**PA14_34770, Putative ABC transporter, periplasmic binding protein, Pseudomonas aeruginosa**

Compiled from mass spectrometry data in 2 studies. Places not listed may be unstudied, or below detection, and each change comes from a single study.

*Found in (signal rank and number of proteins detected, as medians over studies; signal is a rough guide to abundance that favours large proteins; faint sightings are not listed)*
  pellicle biofilm | no. 700 of 1800 (1 study)
  cultured cells | no. 2500 of 4400 (1 study)

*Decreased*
  Pseudomonas aeruginosa UCBPP-PA14 cells in MOPS minimal medium; nutrient-replete growth vs 48 h nitrogen starvation: 14x (n=4)